# CG7470 (Delta-1-pyrroline-5-carboxylate synthase) in Drosophila melanogaster [Q9VNW6]

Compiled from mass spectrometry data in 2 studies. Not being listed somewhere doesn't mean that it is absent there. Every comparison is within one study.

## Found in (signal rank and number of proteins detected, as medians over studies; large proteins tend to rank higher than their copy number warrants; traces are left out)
whole body	no. 270 of 3100 (1 study)
female reproductive tract	no. 500 of 1700 (1 study)
male accessory gland	no. 800 of 1500 (1 study)